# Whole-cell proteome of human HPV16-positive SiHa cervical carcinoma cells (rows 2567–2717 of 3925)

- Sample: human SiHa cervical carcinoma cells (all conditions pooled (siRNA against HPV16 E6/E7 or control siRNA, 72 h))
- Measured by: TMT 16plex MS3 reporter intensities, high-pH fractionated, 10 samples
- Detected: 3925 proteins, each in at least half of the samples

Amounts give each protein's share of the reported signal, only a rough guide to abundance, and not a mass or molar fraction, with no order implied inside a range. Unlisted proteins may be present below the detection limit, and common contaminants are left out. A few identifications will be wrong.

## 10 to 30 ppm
Mth938 domain-containing protein (AAMDC); Angio-associated migratory cell protein (AAMP); ATP-binding cassette sub-family G member 1 (ABCG1); Isobutyryl-CoA dehydrogenase, mitochondrial (ACAD8); A-kinase anchor protein 9 (AKAP9); Methylmalonate-semialdehyde/malonate-semialdehyde dehydrogenase [acylating], mitochondrial (ALDH6A1); Chitobiosyldiphosphodolichol beta-mannosyltransferase (ALG1); Arfaptin-1 (ARFIP1); Arfaptin-2 (ARFIP2); Armadillo repeat-containing protein 6 (ARMC6); Transcriptional regulator ATRX (ATRX); Ataxin-2 (ATXN2); Breast cancer anti-estrogen resistance protein 3 (BCAR3); Dual E2 ubiquitin-conjugating enzyme/E3 ubiquitin-protein ligase BIRC6 (BIRC6); Transcription factor BTF3 homolog 4 (BTF3L4); Calpain-7 (CAPN7); Probable cysteine--tRNA ligase, mitochondrial (CARS2); Caspase-3 (CASP3); E3 ubiquitin-protein ligase CBL (CBL); Cell division cycle protein 16 homolog (CDC16); Cell division cycle protein 27 homolog (CDC27).
Serine/threonine-protein kinase MRCK beta (CDC42BPB); Cyclin-dependent kinase 16 (CDK16/CDK18); Cyclin-dependent kinase 7 (CDK7); CCAAT/enhancer-binding protein beta (CEBPB); Centrosomal protein of 170 kDa protein B (CEP170B); Protein cholesin (CHLSN); Chromatin target of PRMT1 protein (CHTOP); Cytochrome c oxidase assembly protein COX20, mitochondrial (COX20); Cytochrome c oxidase subunit 7A2-like, mitochondrial (COX7A2L); Probable serine carboxypeptidase CPVL (CPVL); Dolichyl-diphosphooligosaccharide--protein glycosyltransferase subunit DAD1 (DAD1); Aspartate--tRNA ligase, mitochondrial (DARS2); Dynactin subunit 3 (DCTN3); Protein DDI1 homolog 2 (DDI2); Probable ATP-dependent RNA helicase DDX41 (DDX41); DnaJ homolog subfamily A member 3, mitochondrial (DNAJA3); Deoxynucleotidyltransferase terminal-interacting protein 2 (DNTTIP2); Zinc finger protein ubi-d4 (DPF2); Enhancer of mRNA-decapping protein 3 (EDC3); Protein EFR3 homolog A (EFR3A); Engulfment and cell motility protein 2 (ELMO2).
Elongator complex protein 2 (ELP2); Elongator complex protein 4 (ELP4); Endoplasmic reticulum-Golgi intermediate compartment protein 2 (ERGIC2); Exocyst complex component 7 (EXOC7); Exosome complex component RRP42 (EXOSC7); Oxaloacetate tautomerase FAHD2A, mitochondrial (FAHD2A/FAHD2B); Protein FAM136A (FAM136A); Protein FAM162A (FAM162A); Protein FAM83H (FAM83H); Tumor necrosis factor receptor superfamily member 6 (FAS); F-box only protein 7 (FBXO7); Fermitin family homolog 1 (FERMT1); Acyl-coenzyme A diphosphatase FITM2 (FITM2); Tissue alpha-L-fucosidase (FUCA1); Transcriptional repressor p66-beta (GATAD2B); GRIP and coiled-coil domain-containing protein 2 (GCC2); Gem-associated protein 8 (GEMIN8); Glia maturation factor beta (GMFB); GMP reductase 2 (GMPR2); Guanine nucleotide-binding protein G(I)/G(S)/G(O) subunit gamma-10 (GNG10); G-rich sequence factor 1 (GRSF1).
Protein Hook homolog 3 (HOOK3); Heat shock factor-binding protein 1 (HSBP1); Heat shock factor protein 1 (HSF1); Isocitrate dehydrogenase [NAD] subunit gamma, mitochondrial (IDH3G); Immunoglobulin superfamily member 8 (IGSF8); Inositol polyphosphate 1-phosphatase (INPP1); Integrator complex subunit 1 (INTS1); Importin-8 (IPO8); Interferon regulatory factor 3 (IRF3); Intersectin-1 (ITSN1); Probable JmjC domain-containing histone demethylation protein 2C (JMJD1C); Lysine-specific demethylase 2A (KDM2A); Kelch-like ECH-associated protein 1 (KEAP1); Kinesin-like protein KIF13B (KIF13B); Kinesin-like protein KIF2C (KIF2C); Kinetochore-associated protein 1 (KNTC1); Importin subunit alpha-1 (KPNA2); Kynurenine--oxoglutarate transaminase 3 (KYAT3); Leucyl-cystinyl aminopeptidase (LNPEP); Leucine-rich repeat flightless-interacting protein 2 (LRRFIP2); Malonyl-CoA decarboxylase, mitochondrial (MLYCD).
Adenylyltransferase and sulfurtransferase MOCS3 (MOCS3); Myelin protein zero-like protein 1 (MPZL1); Large ribosomal subunit protein mL63 (MRPL57); Small ribosomal subunit protein mS31 (MRPS31); Small ribosomal subunit protein uS5m (MRPS5); Mitochondrial peptide methionine sulfoxide reductase (MSRA); Myosin light chain 3 (MYL3/MYL1); N-alpha-acetyltransferase 20 (NAA20); Nuclear cap-binding protein subunit 2 (NCBP2); NADH dehydrogenase [ubiquinone] 1 beta subcomplex subunit 3 (NDUFB3); Protein NEDD1 (NEDD1); Serine/threonine-protein kinase Nek9 (NEK9); Na(+)/H(+) exchange regulatory cofactor NHE-RF2 (NHERF2); Probable aminopeptidase NPEPL1 (NPEPL1); Cytosolic purine 5'-nucleotidase (NT5C2); 5'-nucleotidase (NT5E); NudC domain-containing protein 2 (NUDCD2); p21-activated protein kinase-interacting protein 1 (PAK1IP1); PHD finger protein 23 (PHF23); Phosphoinositide 3-kinase regulatory subunit 4 (PIK3R4); Phosphatidylinositol 5-phosphate 4-kinase type-2 gamma (PIP4K2C).
RNA-binding protein PNO1 (PNO1); DNA polymerase epsilon subunit 3 (POLE3); DNA-directed RNA polymerase I subunit RPA43 (POLR1F); DNA-directed RNA polymerase I subunit RPA34 (POLR1G); Serine/threonine-protein phosphatase PP1-gamma catalytic subunit (PPP1CC); Serine/threonine-protein phosphatase 2A 56 kDa regulatory subunit alpha isoform (PPP2R5A); PRKR-interacting protein 1 (PRKRIP1); Pre-mRNA-splicing factor 38B (PRPF38B); Protein PRRC2A (PRRC2A); Proteasome activator complex subunit 4 (PSME4); Peptidyl-tRNA hydrolase 2, mitochondrial (PTRH2); E3 ubiquitin-protein ligase RBBP6 (RBBP6); E3 ubiquitin-protein ligase RING2 (RNF2/RING1); Replication termination factor 2 (RTF2); Syndecan-1 (SDC1); Syndecan-4 (SDC4); Protein transport protein Sec24B (SEC24B); Selenide, water dikinase 1 (SEPHS1); Septin-8 (SEPTIN8); Leukocyte elastase inhibitor (SERPINB1); Synaptosomal-associated protein 23 (SNAP23).
Cytospin-A (SPECC1L); SPRY domain-containing protein 4 (SPRYD4); Metalloreductase STEAP3 (STEAP3); Serine/threonine-protein kinase 24 (STK24); Syntaxin-5 (STX5); TBC1 domain family member 24 (TBC1D24); Transmembrane protein 209 (TMEM209); Tenascin (TNC); Transportin-2 (TNPO2); E3 ubiquitin-protein ligase TRIM32 (TRIM32); tRNA (guanine(37)-N(1))-methyltransferase (TRMT5); Transformation/transcription domain-associated protein (TRRAP); Tetratricopeptide repeat protein 9C (TTC9C); Gamma-taxilin (TXLNG); Thymidine phosphorylase (TYMP); Ubiquitin-like modifier-activating enzyme 5 (UBA5); Ubiquitin-conjugating enzyme E2 C (UBE2C); Ubiquitin-conjugating enzyme E2 R2 (UBE2R2/CDC34); Ubiquitin-conjugating enzyme E2 Z (UBE2Z); Ubiquitin-protein ligase E3A (UBE3A); UL16-binding protein 2 (ULBP2/RAET1G/RAET1L).
Wings apart-like protein homolog (WAPL); Methylosome protein WDR77 (WDR77); Zinc finger matrin-type protein 2 (ZMAT2); Protein ZNRD2 (ZNRD2).